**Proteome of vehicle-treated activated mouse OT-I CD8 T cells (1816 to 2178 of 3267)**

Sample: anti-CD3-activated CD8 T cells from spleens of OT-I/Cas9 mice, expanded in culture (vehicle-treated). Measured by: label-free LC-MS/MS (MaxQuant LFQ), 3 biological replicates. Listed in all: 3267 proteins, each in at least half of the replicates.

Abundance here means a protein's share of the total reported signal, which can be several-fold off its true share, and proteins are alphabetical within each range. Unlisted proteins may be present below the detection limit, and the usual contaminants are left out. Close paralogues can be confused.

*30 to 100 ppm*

| gene | description |
| --- | --- |
| Abr | Active breakpoint cluster region-related protein |
| Abt1 | Activator of basal transcription 1 |
| Acaca | Acetyl-CoA carboxylase 1 |
| Acads | Short-chain specific acyl-CoA dehydrogenase, mitochondrial |
| Acot13 | Acyl-coenzyme A thioesterase 13 |
| Acot8 | Acyl-coenzyme A thioesterase 8 |
| Acot9/Acot10 | Acyl-coenzyme A thioesterase 9, mitochondrial |
| Actl6a | Actin-like protein 6A |
| Add1 | Alpha-adducin |
| Adpgk | ADP-dependent glucokinase |
| Ak3 | GTP:AMP phosphotransferase AK3, mitochondrial |
| Alcam | CD166 antigen |
| Alkbh5 | RNA demethylase ALKBH5 |
| Ampd2 | AMP deaminase 2 |
| Ankfy1 | Rabankyrin-5 |
| Ankle2 | Ankyrin repeat and LEM domain-containing protein 2 |
| Ankrd17 | Ankyrin repeat domain-containing protein 17 |
| Ankrd44 | Serine/threonine-protein phosphatase 6 regulatory ankyrin repeat subunit B |
| Anln | Anillin |
| Ap1m1 | AP-1 complex subunit mu-1 |
| Ap3b1 | AP-3 complex subunit beta-1 |
| Ap3m1 | AP-3 complex subunit mu-1 |
| Arf6 | ADP-ribosylation factor 6 |
| Arih1 | E3 ubiquitin-protein ligase ARIH1 |
| Arln | Sarcoplasmic/endoplasmic reticulum calcium ATPase regulator ARLN |
| Armt1 | Damage-control phosphatase ARMT1 |
| Asf1a | Histone chaperone ASF1A |
| Atp13a1 | Endoplasmic reticulum transmembrane helix translocase |
| Atp6v1e1 | V-type proton ATPase subunit E 1 |
| Atp6v1h | V-type proton ATPase subunit H |
| Aurkb | Aurora kinase B |
| B4galnt1 | Beta-1,4 N-acetylgalactosaminyltransferase 1 |
| Bak1 | Bcl-2 homologous antagonist/killer |
| Baz1a | Bromodomain adjacent to zinc finger domain protein 1A |
| Bcas2 | Pre-mRNA-splicing factor SPF27 |
| Bcr | Breakpoint cluster region protein |
| Bpnt1 | 3'(2'),5'-bisphosphate nucleotidase 1 |
| Bst2 | Bone marrow stromal antigen 2 |
| Cactin | Splicing factor Cactin |
| Capn1 | Calpain-1 catalytic subunit |
| Cbl | E3 ubiquitin-protein ligase CBL |
| Cbx1 | Chromobox protein homolog 1 |
| Ccdc6 | Coiled-coil domain-containing protein 6 |
| Ccnt1 | Cyclin-T1 |
| Cd247 | T-cell surface glycoprotein CD3 zeta chain |
| Cd5 | T-cell surface glycoprotein CD5 |
| Cdc40 | Pre-mRNA-processing factor 17 |
| Cdk11b | Cyclin-dependent kinase 11B |
| Cdk2 | Cyclin-dependent kinase 2 |
| Cers5 | Ceramide synthase 5 |
| Cetn2 | Centrin-2 |
| Chchd4 | Mitochondrial intermembrane space import and assembly protein 40 |
| Chchd6 | MICOS complex subunit Mic25 |
| Chmp1a | Charged multivesicular body protein 1a |
| Chmp1b1/Chmp1b2 | Charged multivesicular body protein 1B1 |
| Ciao1 | Probable cytosolic iron-sulfur protein assembly protein CIAO1 |
| Cip2a | Protein CIP2A |
| Clasp2 | CLIP-associating protein 2 |
| Clip1 | CAP-Gly domain-containing linker protein 1 |
| Clpp | ATP-dependent Clp protease proteolytic subunit, mitochondrial |
| Cmas | N-acylneuraminate cytidylyltransferase |
| Cnot1 | CCR4-NOT transcription complex subunit 1 |
| Cnot9 | CCR4-NOT transcription complex subunit 9 |
| Cnp | 2',3'-cyclic-nucleotide 3'-phosphodiesterase |
| Cops2 | COP9 signalosome complex subunit 2 |
| Cops3 | COP9 signalosome complex subunit 3 |
| Cops5 | COP9 signalosome complex subunit 5 |
| Cox7c | Cytochrome c oxidase subunit 7C, mitochondrial |
| Cpsf1 | Cleavage and polyadenylation specificity factor subunit 1 |
| Cpsf2 | Cleavage and polyadenylation specificity factor subunit 2 |
| Csnk1a1 | Casein kinase I isoform alpha |
| Csnk1d | Casein kinase I isoform delta |
| Csnk2a2 | Casein kinase II subunit alpha' |
| Ctbp1 | C-terminal-binding protein 1 |
| Ctcf/Ctcfl | Transcriptional repressor CTCF |
| Ctdp1 | RNA polymerase II subunit A C-terminal domain phosphatase |
| Cul4b | Cullin-4B |
| Cwc22 | Pre-mRNA-splicing factor CWC22 homolog |
| Dcp1a | mRNA-decapping enzyme 1A |
| Dctn4 | Dynactin subunit 4 |
| Dda1 | DET1- and DDB1-associated protein 1 |
| Ddx10 | Probable ATP-dependent RNA helicase DDX10 |
| Ddx42 | ATP-dependent RNA helicase DDX42 |
| Ddx47 | Probable ATP-dependent RNA helicase DDX47 |
| Ddx49 | Probable ATP-dependent RNA helicase DDX49 |
| Ddx52 | Probable ATP-dependent RNA helicase DDX52 |
| Ddx54 | ATP-dependent RNA helicase DDX54 |
| Dhtkd1 | 2-oxoadipate dehydrogenase complex component E1 |
| Dlgap5 | Disks large-associated protein 5 |
| Dnajb4 | DnaJ homolog subfamily B member 4 |
| Dnajc1 | DnaJ homolog subfamily C member 1 |
| Dnajc21 | DnaJ homolog subfamily C member 21 |
| Dnpep | Aspartyl aminopeptidase |
| Dock10 | Dedicator of cytokinesis protein 10 |
| Drap1 | Dr1-associated corepressor |
| Drg2 | Developmentally-regulated GTP-binding protein 2 |
| Dus3l | tRNA-dihydrouridine(47) synthase [NAD(P)(+)]-like |
| Dync1i2 | Cytoplasmic dynein 1 intermediate chain 2 |
| Dync1li1 | Cytoplasmic dynein 1 light intermediate chain 1 |
| Dynll2 | Dynein light chain 2, cytoplasmic |
| Eif1ad | Probable RNA-binding protein EIF1AD |
| Eif2b2 | Translation initiation factor eIF2B subunit beta |
| Eif3m | Eukaryotic translation initiation factor 3 subunit M |
| Eif4a2 | Eukaryotic initiation factor 4A-II |
| Elp1 | Elongator complex protein 1 |
| Emc2 | ER membrane protein complex subunit 2 |
| Emc8 | ER membrane protein complex subunit 8 |
| Eno3 | Beta-enolase |
| Epb41l2 | Band 4.1-like protein 2 |
| Eps15l1 | Epidermal growth factor receptor substrate 15-like 1 |
| Eri1 | 3'-5' exoribonuclease 1 |
| Exosc1 | Exosome complex component CSL4 |
| Exosc10 | Exosome complex component 10 |
| Exosc3 | Exosome complex component RRP40 |
| Exosc7 | Exosome complex exonuclease RRP42 |
| Exosc8 | Exosome complex component RRP43 |
| Fam177a1 | Protein FAM177A1 |
| Fam50a | Protein FAM50A |
| Fam98b | Protein FAM98B |
| Fdxr | NADPH:adrenodoxin oxidoreductase, mitochondrial |
| Gabpa | GA-binding protein alpha chain |
| Galnt6 | Polypeptide N-acetylgalactosaminyltransferase 6 |
| Gcat | 2-amino-3-ketobutyrate coenzyme A ligase, mitochondrial |
| Gfm1 | Elongation factor G, mitochondrial |
| Gimap1 | GTPase IMAP family member 1 |
| Glg1 | Golgi apparatus protein 1 |
| Gmppb | Mannose-1-phosphate guanylyltransferase catalytic subunit beta |
| Gna13 | Guanine nucleotide-binding protein subunit alpha-13 |
| Gnpnat1 | Glucosamine 6-phosphate N-acetyltransferase |
| Golga2 | Golgin subfamily A member 2 |
| Golim4 | Golgi integral membrane protein 4 |
| Gosr2 | Golgi SNAP receptor complex member 2 |
| Gphn | Gephyrin |
| Gtf2e1 | General transcription factor IIE subunit 1 |
| Gtf2i | General transcription factor II-I |
| Gzmd | Granzyme D |
| Habp2 | Factor VII-activating protease |
| Hddc2 | 5'-deoxynucleotidase HDDC2 |
| Hectd1 | E3 ubiquitin-protein ligase HECTD1 |
| Hexim1 | Protein HEXIM1 |
| Hirip3 | HIRA-interacting protein 3 |
| Hmgn5 | High mobility group nucleosome-binding domain-containing protein 5 |
| Hnrnpll | Heterogeneous nuclear ribonucleoprotein L-like |
| Hpf1 | Histone PARylation factor 1 |
| Hsd17b8 | (3R)-3-hydroxyacyl-CoA dehydrogenase |
| Hspbp1 | Hsp70-binding protein 1 |
| Htatsf1 | 17S U2 SnRNP complex component HTATSF1 |
| Iap | IgE-binding protein |
| Ifi35 | Interferon-induced 35 kDa protein homolog |
| Ifih1 | Interferon-induced helicase C domain-containing protein 1 |
| Ifrd1 | Interferon-related developmental regulator 1 |
| Iigp1 | Interferon-inducible GTPase 1 |
| Ilk | Scaffold protein ILK |
| Incenp | Inner centromere protein |
| Ints1 | Integrator complex subunit 1 |
| Ints7 | Integrator complex subunit 7 |
| Isy1 | Pre-mRNA-splicing factor ISY1 homolog |
| Iws1 | Protein IWS1 homolog |
| Jmjd6 | Bifunctional arginine demethylase and lysyl-hydroxylase JMJD6 |
| Kdm3a | Lysine-specific demethylase 3A |
| Kifc1 | Kinesin-like protein KIFC1 |
| Krr1 | KRR1 small subunit processome component homolog |
| Larp7 | La-related protein 7 |
| Lrrc8c | Volume-regulated anion channel subunit LRRC8C |
| Lypla1 | Acyl-protein thioesterase 1 |
| Lzic | Protein LZIC |
| Mak16 | Protein MAK16 homolog |
| Man2a1 | Alpha-mannosidase 2 |
| Map7d1 | MAP7 domain-containing protein 1 |
| Marcks | Myristoylated alanine-rich C-kinase substrate |
| Mark2 | Serine/threonine-protein kinase MARK2 |
| Mavs | Mitochondrial antiviral-signaling protein |
| Mbd3 | Methyl-CpG-binding domain protein 3 |
| Mcmbp | Mini-chromosome maintenance complex-binding protein |
| Mecr | Enoyl-[acyl-carrier-protein] reductase, mitochondrial |
| Mical1 | [F-actin]-monooxygenase MICAL1 |
| Micos13 | MICOS complex subunit MIC13 |
| Mlec | Malectin |
| Mms19 | MMS19 nucleotide excision repair protein homolog |
| Mndal | Myeloid cell nuclear differentiation antigen-like protein |
| Mphosph6 | M-phase phosphoprotein 6 |
| Mrpl14 | Large ribosomal subunit protein uL14m |
| Mrpl15 | Large ribosomal subunit protein uL15m |
| Mrpl27 | Large ribosomal subunit protein bL27m |
| Mrpl46 | Large ribosomal subunit protein mL46 |
| Mrpl48 | Large ribosomal subunit protein mL48 |
| Mrps12 | Small ribosomal subunit protein uS12m |
| Mrps17 | Small ribosomal subunit protein uS17m |
| Mrps22 | Small ribosomal subunit protein mS22 |
| Mrps23 | Small ribosomal subunit protein mS23 |
| Mrps30 | Large ribosomal subunit protein mL65 |
| Mrps31 | Small ribosomal subunit protein mS31 |
| Mrps34 | Small ribosomal subunit protein mS34 |
| Mrps5 | Small ribosomal subunit protein uS5m |
| Mrps9 | Small ribosomal subunit protein uS9m |
| Msra | Mitochondrial peptide methionine sulfoxide reductase |
| Msto1 | Protein misato homolog 1 |
| Mtarc2 | Mitochondrial amidoxime reducing component 2 |
| Mvd | Diphosphomevalonate decarboxylase |
| Mycbp | c-Myc-binding protein |
| Nae1 | NEDD8-activating enzyme E1 regulatory subunit |
| Nbeal2 | Neurobeachin-like protein 2 |
| Nckap1l | Nck-associated protein 1-like |
| Ncoa5 | Nuclear receptor coactivator 5 |
| Ncoa6 | Nuclear receptor coactivator 6 |
| Ndufa10 | NADH dehydrogenase [ubiquinone] 1 alpha subcomplex subunit 10, mitochondrial |
| Ndufa7 | NADH dehydrogenase [ubiquinone] 1 alpha subcomplex subunit 7 |
| Ndufa9 | NADH dehydrogenase [ubiquinone] 1 alpha subcomplex subunit 9, mitochondrial |
| Ndufb3 | NADH dehydrogenase [ubiquinone] 1 beta subcomplex subunit 3 |
| Ndufb4 | NADH dehydrogenase [ubiquinone] 1 beta subcomplex subunit 4 |
| Ndufb5 | NADH dehydrogenase [ubiquinone] 1 beta subcomplex subunit 5, mitochondrial |
| Ndufs4 | NADH dehydrogenase [ubiquinone] iron-sulfur protein 4, mitochondrial |
| Nek9 | Serine/threonine-protein kinase Nek9 |
| Nfu1 | NFU1 iron-sulfur cluster scaffold homolog, mitochondrial |
| Nit1 | Deaminated glutathione amidase |
| Nln | Neurolysin, mitochondrial |
| Nmi | N-myc-interactor |
| Nol10 | Nucleolar protein 10 |
| Nosip | Nitric oxide synthase-interacting protein |
| Npepl1 | Probable aminopeptidase NPEPL1 |
| Nploc4 | Nuclear protein localization protein 4 homolog |
| Nptn | Neuroplastin |
| Nudcd1 | NudC domain-containing protein 1 |
| Nudcd3 | NudC domain-containing protein 3 |
| Nup107 | Nuclear pore complex protein Nup107 |
| Nup160 | Nuclear pore complex protein Nup160 |
| Nup43 | Nucleoporin Nup43 |
| Nvl | Nuclear valosin-containing protein-like |
| Oga | Protein O-GlcNAcase |
| Osbpl8 | Oxysterol-binding protein-related protein 8 |
| Otud6b | Deubiquitinase OTUD6B |
| Oxct1 | Succinyl-CoA:3-ketoacid coenzyme A transferase 1, mitochondrial |
| Pacsin2 | Protein kinase C and casein kinase substrate in neurons protein 2 |
| Paf1 | RNA polymerase II-associated factor 1 homolog |
| Pc | Pyruvate carboxylase, mitochondrial |
| Pdcl | Phosducin-like protein |
| Pdlim2 | PDZ and LIM domain protein 2 |
| Pdxk | Pyridoxal kinase |
| Pdzd8 | PDZ domain-containing protein 8 |
| Pgm3 | Phosphoacetylglucosamine mutase |
| Pgrmc1 | Membrane-associated progesterone receptor component 1 |
| Plrg1 | Pleiotropic regulator 1 |
| Plscr1 | Phospholipid scramblase 1 |
| Pml | Protein PML |
| Pno1 | RNA-binding protein PNO1 |
| Pold1 | DNA polymerase delta catalytic subunit |
| Pold2 | DNA polymerase delta subunit 2 |
| Polr1a | DNA-directed RNA polymerase I subunit RPA1 |
| Polr1f | DNA-directed RNA polymerase I subunit RPA43 |
| Polr1g | DNA-directed RNA polymerase I subunit RPA34 |
| Ppil3 | Peptidyl-prolyl cis-trans isomerase-like 3 |
| Ppp1r10 | Serine/threonine-protein phosphatase 1 regulatory subunit 10 |
| Ppp1r2 | Protein phosphatase inhibitor 2 |
| Ppp1r8 | Nuclear inhibitor of protein phosphatase 1 |
| Ppp1r9b | Neurabin-2 |
| Ppp3r1 | Calcineurin subunit B type 1 |
| Prim1 | DNA primase small subunit |
| Prkaca | cAMP-dependent protein kinase catalytic subunit alpha |
| Prorsd1 | Prolyl-tRNA synthetase associated domain-containing protein 1 |
| Prpf38a | Pre-mRNA-splicing factor 38A |
| Prpsap1 | Phosphoribosyl pyrophosphate synthase-associated protein 1 |
| Prrc2a | Protein PRRC2A |
| Psmd10 | 26S proteasome non-ATPase regulatory subunit 10 |
| Psmg3 | Proteasome assembly chaperone 3 |
| Pum1 | Pumilio homolog 1 |
| Pus1 | Pseudouridylate synthase 1 homolog |
| Pus7 | Pseudouridylate synthase 7 homolog |
| Q3TQI7 | Splicing factor C9orf78 homolog |
| Q9D937 | Uncharacterized protein C11orf98 homolog |
| Rab5a | Ras-related protein Rab-5A |
| Rad23a | UV excision repair protein RAD23 homolog A |
| Rap1a | Ras-related protein Rap-1A |
| Rbl1 | Retinoblastoma-like protein 1 |
| Rbm15 | RNA-binding protein 15 |
| Rbm26 | RNA-binding protein 26 |
| Rbm27 | RNA-binding protein 27 |
| Rbm7 | RNA-binding protein 7 |
| Rdh11 | Retinol dehydrogenase 11 |
| Rela | Transcription factor p65 |
| Rexo4 | RNA exonuclease 4 |
| Rheb | GTP-binding protein Rheb |
| Riox2 | Ribosomal oxygenase 2 |
| Rnf2 | E3 ubiquitin-protein ligase RING2 |
| Rnf20 | E3 ubiquitin-protein ligase BRE1A |
| Rpp30 | Ribonuclease P protein subunit p30 |
| Rsrc2 | Arginine/serine-rich coiled-coil protein 2 |
| RtcA | RNA 3'-terminal phosphate cyclase |
| Rwdd1 | RWD domain-containing protein 1 |
| Rwdd4 | RWD domain-containing protein 4 |
| Sacm1l | Phosphatidylinositol-3-phosphatase SAC1 |
| Safb2 | Scaffold attachment factor B2 |
| Samm50 | Sorting and assembly machinery component 50 homolog |
| Samsn1 | SAM domain-containing protein SAMSN-1 |
| Sart1 | U4/U6.U5 tri-snRNP-associated protein 1 |
| Scly | Selenocysteine lyase |
| Sdad1 | Protein SDA1 homolog |
| Seh1l | Nucleoporin SEH1 |
| Sema4d | Semaphorin-4D |
| Serpinb1a | Leukocyte elastase inhibitor A |
| Sh2d2a | SH2 domain-containing protein 2A |
| Sh3bgrl | Adapter Sh3bgrl |
| Sh3glb1 | Endophilin-B1 |
| Slc4a7 | Sodium bicarbonate cotransporter 3 |
| Slk | STE20-like serine/threonine-protein kinase |
| Smarcd2 | SWI/SNF-related matrix-associated actin-dependent regulator of chromatin subfamily D member 2 |
| Smchd1 | Structural maintenance of chromosomes flexible hinge domain-containing protein 1 |
| Snx12 | Sorting nexin-12 |
| Sp1 | Transcription factor Sp1 |
| Spag9 | C-Jun-amino-terminal kinase-interacting protein 4 |
| Sptbn1 | Spectrin beta chain, non-erythrocytic 1 |
| Stat6 | Signal transducer and transcription activator 6 |
| Sting1 | Stimulator of interferon genes protein |
| Strn | Striatin |
| Stx11 | Syntaxin-11 |
| Stxbp2 | Syntaxin-binding protein 2 |
| Surf2 | Surfeit locus protein 2 |
| Surf6 | Surfeit locus protein 6 |
| Tacc3 | Transforming acidic coiled-coil-containing protein 3 |
| Tbc1d15 | TBC1 domain family member 15 |
| Tbl1xr1 | F-box-like/WD repeat-containing protein TBL1XR1 |
| Tbl3 | Transducin beta-like protein 3 |
| Terf2 | Telomeric repeat-binding factor 2 |
| Tfam | Transcription factor A, mitochondrial |
| Tgtp1/Tgtp2 | T-cell-specific guanine nucleotide triphosphate-binding protein 1 |
| Thoc2 | THO complex subunit 2 |
| Thumpd3 | tRNA (guanine(6)-N(2))-methyltransferase THUMP3 |
| Tmx3 | Protein disulfide-isomerase TMX3 |
| Tomm5 | Mitochondrial import receptor subunit TOM5 homolog |
| Tpx2 | Targeting protein for Xklp2 |
| Trim25 | E3 ubiquitin/ISG15 ligase TRIM25 |
| Trmt61a | tRNA (adenine(58)-N(1))-methyltransferase catalytic subunit TRMT61A |
| Tsr1 | Pre-rRNA-processing protein TSR1 homolog |
| Ttc27 | Tetratricopeptide repeat protein 27 |
| Tubg1/Tubg2 | Tubulin gamma-1 chain |
| Txndc9 | Thioredoxin domain-containing protein 9 |
| Uba3 | NEDD8-activating enzyme E1 catalytic subunit |
| Uba6 | Ubiquitin-like modifier-activating enzyme 6 |
| Ube2c | Ubiquitin-conjugating enzyme E2 C |
| Ube2s | Ubiquitin-conjugating enzyme E2 S |
| Ube4b | Ubiquitin conjugation factor E4 B |
| Ubqln2 | Ubiquilin-2 |
| Ubqln4 | Ubiquilin-4 |
| Ubr4 | E3 ubiquitin-protein ligase UBR4 |
| Unc119b | Protein unc-119 homolog B |
| Upp1 | Uridine phosphorylase 1 |
| Uqcrq | Cytochrome b-c1 complex subunit 8 |
| Use1 | Vesicle transport protein USE1 |
| Usp10 | Ubiquitin carboxyl-terminal hydrolase 10 |
| Usp36 | Ubiquitin carboxyl-terminal hydrolase 36 |
| Usp38 | Ubiquitin carboxyl-terminal hydrolase 38 |
| Usp7 | Ubiquitin carboxyl-terminal hydrolase 7 |
| Utp11 | Probable U3 small nucleolar RNA-associated protein 11 |
| Vamp3 | Vesicle-associated membrane protein 3 |
| Vta1 | Vacuolar protein sorting-associated protein VTA1 homolog |
| Wdr55 | WD repeat-containing protein 55 |
| Wdr74 | WD repeat-containing protein 74 |
| Xpnpep1 | Xaa-Pro aminopeptidase 1 |
| Xpo5 | Exportin-5 |
| Xrcc6 | X-ray repair cross-complementing protein 6 |
| Ythdf3 | YTH domain-containing family protein 3 |
| Zc3h14 | Zinc finger CCCH domain-containing protein 14 |
| Zfr | Zinc finger RNA-binding protein |
| Znf622 | Cytoplasmic 60S subunit biogenesis factor ZNF622 |